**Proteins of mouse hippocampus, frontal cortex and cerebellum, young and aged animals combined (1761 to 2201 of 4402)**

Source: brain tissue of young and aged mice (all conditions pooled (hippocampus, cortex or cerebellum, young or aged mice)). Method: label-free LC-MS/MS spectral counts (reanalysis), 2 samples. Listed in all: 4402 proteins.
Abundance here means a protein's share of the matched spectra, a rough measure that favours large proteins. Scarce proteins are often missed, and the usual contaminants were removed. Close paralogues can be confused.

gene	share (ppm)	seen in
Prkcd	160	2/2
Dnajc5	160	2/2
Pi4k2a	160	2/2
Wbp2	160	2/2
Rhog	160	2/2
Ube2k	160	2/2
Eif3h	160	2/2
Slc6a1	160	2/2
Ube2i	160	2/2
Slc12a6	160	2/2
Rabggta	160	2/2
Mecr	160	2/2
Dcun1d1	160	2/2
Naxd	160	2/2
Kcnj10	160	2/2
Snca	160	2/2
Tnpo1	160	2/2
Tns3	160	2/2
Cadm2	160	2/2
Hint1	160	2/2
Psmb7	160	2/2
Rps23	160	2/2
Fus	160	2/2
Adss2	160	2/2
Rptor	160	2/2
Atl3	160	2/2
Adprh	160	2/2
Sik3	160	2/2
Arpc4	160	2/2
Tmem30a	160	2/2
Cryl1	160	2/2
Plpbp	160	2/2
Asap2	160	2/2
Reep2	160	2/2
Bag6	160	2/2
Tbcb	160	2/2
Strbp	160	2/2
Abi1	160	2/2
Mtmr9	160	2/2
Syn3	160	2/2
Acot1	160	2/2
Gdap1l1	160	2/2
Sdcbp	160	2/2
Pex14	160	2/2
Zc2hc1a	160	2/2
Hexb	160	2/2
Coro2b	160	2/2
Enpp5	160	2/2
Coro2a	160	2/2
Rabgef1	160	2/2
Ndufaf4	160	2/2
Rpl32	160	2/2
Chordc1	160	2/2
Actr10	160	2/2
Mark1	160	2/2
Gucy1b1	160	2/2
Mapre2	160	2/2
Prmt8	160	2/2
Ppp2r5a	160	2/2
Gsk3a	160	2/2
Inf2	160	2/2
Celf2	160	2/2
Atp6v0c	160	2/2
Bcr	160	2/2
Tubgcp2	160	2/2
Oscp1	160	2/2
Nop56	160	2/2
Unc13c	160	1/2
Exoc8	160	2/2
Camsap1	160	2/2
Usp19	160	2/2
Snap25	160	2/2
Dgkh	160	2/2
Atrx	160	2/2
Ppm1e	160	2/2
Abl2	160	2/2
Camkk1	160	2/2
Acap2	150	2/2
Vcam1	150	2/2
Birc6	150	2/2
Baz1b	150	2/2
Ahnak2	150	2/2
Golgb1	150	2/2
Itih3	150	2/2
Nhlrc2	150	2/2
Ctbp2	150	2/2
Stx4	150	2/2
Nadk2	150	2/2
Adam23	150	2/2
Nqo1	150	2/2
Bcat1	150	2/2
Hepacam	150	2/2
Hsdl2	150	2/2
Lamb2	150	2/2
Hsdl1	150	2/2
Gnpda2	150	2/2
Agpat5	150	2/2
Bpgm	150	2/2
Tsn	150	2/2
Tpd52l2	150	2/2
Washc4	150	2/2
Plcxd3	150	2/2
Ubash3b	150	2/2
Set	150	2/2
Fgb	150	2/2
Lin7a	150	2/2
Tagln	150	2/2
Stmn1	150	2/2
Rpl35	150	2/2
Thoc2	150	2/2
Ctnnbl1	150	2/2
Rpl9	150	2/2
Ube2m	150	2/2
Fahd1	150	2/2
Sema7a	150	2/2
Snx6	150	2/2
Larp7	150	2/2
Rbm17	150	2/2
Fkbp2	150	2/2
Rims2	150	2/2
Prpsap2	150	2/2
Tomm34	150	2/2
Ndufb4	150	2/2
Hibadh	150	2/2
Coasy	150	2/2
Gabrb2	150	2/2
Itpa	150	2/2
Rps25	150	2/2
Lxn	150	2/2
Cops7a	150	2/2
Kcna1	150	2/2
Cald1	150	2/2
Scyl1	150	2/2
Stat1	150	2/2
Aimp1	150	2/2
Wnk2	150	2/2
Agrn	150	2/2
Katnal1	150	2/2
Tmx2	150	2/2
Msi2	150	2/2
Setd3	150	2/2
Tsfm	150	2/2
Brox	150	2/2
Nup214	150	2/2
Cdc16	150	2/2
Vps4b	150	2/2
Agpat3	150	2/2
Fgg	150	2/2
Gnas	150	2/2
Ddx17	150	2/2
Gng3	150	2/2
Gabrg2	150	2/2
Rbbp9	150	2/2
Smap	150	2/2
Clstn1	150	2/2
Ndrg3	150	2/2
Tcea1	150	2/2
Atad1	150	2/2
Psmd8	150	2/2
Dgki	150	2/2
Trappc11	150	2/2
Ica1	150	2/2
Xpo5	150	2/2
Purb	150	2/2
Kpna4	150	2/2
Pgm2	150	2/2
Exog	150	2/2
Itgb1	150	2/2
Rragc	150	2/2
Dhx30	150	2/2
Rab33b	150	2/2
Rpl30	150	2/2
Arpc5l	150	2/2
Wars2	150	2/2
Rsl1d1	150	2/2
Cnrip1	150	2/2
Spg7	150	2/2
Slc22a23	150	2/2
Slc25a46	150	2/2
Mpc2	150	2/2
Vps16	150	2/2
Ephb2	150	2/2
Ankmy2	150	2/2
Pea15	150	2/2
Flii	150	2/2
Ssrp1	150	2/2
Zzef1	150	2/2
Ptcd3	150	2/2
Itga6	150	2/2
Ncoa7	150	2/2
Rap2b	150	2/2
Impact	150	2/2
Fam169a	150	2/2
Cyth1	150	2/2
Dnajc13	150	2/2
Mtch1	150	2/2
Myo1b	150	2/2
Cc2d1a	140	2/2
Wipf3	140	2/2
Slc38a3	140	2/2
Dock3	140	2/2
Raph1	140	2/2
Pcdh9	140	2/2
mKIAA0705	140	2/2
Prkg1	140	2/2
Elfn2	140	1/2
Actn2	140	1/2
Tenm2	140	1/2
Rasgrf2	140	1/2
Raly	140	2/2
Trpm3	140	2/2
Pnpo	140	2/2
H2bc26	140	2/2
Dagla	140	2/2
Ranbp3	140	2/2
Dek	140	2/2
Serpinc1	140	2/2
Pgm3	140	2/2
Plrg1	140	2/2
Cd99l2	140	2/2
Nedd4	140	2/2
Rab12	140	2/2
Fbl	140	2/2
Apmap	140	2/2
Cyb5a	140	2/2
Dnajc8	140	2/2
Rmdn1	140	2/2
Pcmt1	140	2/2
Slc6a11	140	2/2
Dyrk1a	140	2/2
Ndufb3	140	2/2
Phpt1	140	2/2
Slc44a1	140	2/2
Rftn2	140	2/2
Rab8a	140	2/2
Ces1c	140	2/2
Dhrs1	140	2/2
Ufsp2	140	2/2
Fyttd1	140	2/2
Inpp5f	140	2/2
Clta	140	2/2
Eci2	140	2/2
Rpl24	140	2/2
Csnk1a1	140	2/2
Cuedc2	140	2/2
Gnai2	140	2/2
Nudt9	140	2/2
Manf	140	2/2
Nbas	140	2/2
Ppm1b	140	2/2
Naxe	140	2/2
Sympk	140	2/2
Dennd10	140	2/2
Acadsb	140	2/2
Pfdn6	140	2/2
Ciapin1	140	2/2
Tanc1	140	2/2
Ptbp1	140	2/2
Slc25a18	140	2/2
Cdkn2aip	140	2/2
Coro7	140	2/2
Usp4	140	2/2
Nt5c2	140	2/2
Zmpste24	140	2/2
Cpsf6	140	2/2
Chmp5	140	2/2
Clpp	140	2/2
Tpt1	140	2/2
Itpka	140	2/2
Pmpcb	140	2/2
Spcs2	140	2/2
Necap1	140	2/2
Armc10	140	2/2
Tamm41	140	2/2
Dnajb11	140	2/2
Serpinb9	140	2/2
Dusp3	140	2/2
Rnf20	140	2/2
Fam98a	140	2/2
Arpin	140	2/2
Rpl27	140	2/2
Snrpd3	140	2/2
Dynlrb1	140	2/2
Ndufaf2	140	2/2
Pex5l	140	2/2
Pdpr	140	2/2
Golga2	140	2/2
Arid1b	140	2/2
Pde4b	140	2/2
Mrps5	140	2/2
Gmfb	140	2/2
Sec13	140	2/2
Mta2	140	2/2
Vps18	140	2/2
Preb	140	2/2
Sltm	140	2/2
Agps	140	2/2
Rnpep	140	2/2
Dnm2	140	2/2
Ap3m1	140	2/2
Prkaca	140	2/2
Map2k2	140	2/2
Mtpn	140	2/2
Ufd1	140	2/2
Ptms	140	2/2
Osbpl9	140	2/2
Ttc7b	140	2/2
Ppm1a	140	2/2
Cpsf7	140	2/2
Tsg101	140	2/2
Srprb	140	2/2
Prpf3	140	2/2
Camk1d	140	2/2
Ankfy1	140	2/2
Ocrl	140	2/2
Kyat1	140	2/2
Washc5	140	2/2
Srsf3	140	2/2
Ipo4	140	2/2
Chgb	140	2/2
Tom1l2	140	2/2
Rabgap1l	140	2/2
Gnl1	130	2/2
Rps11	130	2/2
Agpat4	130	2/2
Ppp1ca	130	2/2
Ergic3	130	2/2
Ppp6c	130	2/2
Ppat	130	2/2
Prnp	130	2/2
Usp24	130	2/2
Dhx36	130	2/2
Vps52	130	2/2
Ogfod1	130	2/2
Csk	130	2/2
Grik2	130	2/2
Parp1	130	2/2
Fyn	130	2/2
Papss1	130	2/2
Cst3	130	2/2
Clpx	130	2/2
Trim9	130	2/2
Tax1bp1	130	2/2
Gprin3	130	2/2
Ralgapa1	130	2/2
Vps8	130	2/2
Rab1b	130	2/2
Cyld	130	2/2
Fat1	130	1/2
Etnppl	130	1/2
Dlgap3	130	2/2
Mrtfb	130	2/2
Cep76	130	2/2
Grm7	130	1/2
Ak5	130	1/2
Znf512	130	2/2
Armt1	130	2/2
Aspa	130	2/2
Eps8	130	2/2
Sparc	130	2/2
Cluh	130	2/2
Lama5	130	2/2
Stag1	130	2/2
Nfia	130	2/2
Upf2	130	2/2
Scarb2	130	2/2
Dip2a	130	2/2
Tpm4	130	2/2
Dcps	130	2/2
Gys1	130	2/2
Tmed4	130	2/2
Polr2b	130	2/2
Daam2	130	2/2
Rcn2	130	2/2
Psd2	130	2/2
Fam162a	130	2/2
Csnk1g3	130	2/2
Mrps35	130	2/2
Stxbp3	130	2/2
Scp2	130	2/2
Phka1	130	2/2
Wipi2	130	2/2
Denr	130	2/2
Arf6	130	2/2
Emc7	130	2/2
Rsu1	130	2/2
Snu13	130	2/2
Bcan	130	2/2
Fdxr	130	2/2
Mcts1	130	2/2
Pspc1	130	2/2
Pin1	130	2/2
Cisd2	130	2/2
Ubqln1	130	2/2
Bckdhb	130	2/2
Coq3	130	2/2
Clic1	130	2/2
Tcof1	130	2/2
Fbxo2	130	2/2
Vps33b	130	2/2
Arfip1	130	2/2
Sos1	130	2/2
Tbc1d10b	130	2/2
Skic8	130	2/2
Trnt1	130	2/2
Tm9sf3	130	2/2
Pcbp3	130	2/2
Rad23a	130	2/2
Sirpa	130	2/2
Stx7	130	2/2
Ndufb11	130	2/2
Dnpep	130	2/2
Csnk2b	130	2/2
Coq8a	130	2/2
Nup62	130	2/2
Diras2	120	2/2
Tmx4	120	2/2
Ppp1r12c	120	2/2
Psma3	120	2/2
Lcmt1	120	2/2
Nrbp1	120	2/2
Amer2	120	2/2
Sart1	120	2/2
Dhodh	120	2/2
Rbbp7	120	2/2
Tiam1	120	2/2
Vipas39	120	2/2
Atp6v1f	120	2/2
Gm20431	120	2/2
Vps25	120	2/2
Ist1	120	2/2
Bcs1l	120	2/2
Echdc1	120	2/2
Chmp2a	120	2/2
Rpl39	120	2/2
Tecpr1	120	2/2
Psmb5	120	2/2
Plekha5	120	2/2
Dmd	120	2/2
Smchd1	120	2/2
Eif2a	120	2/2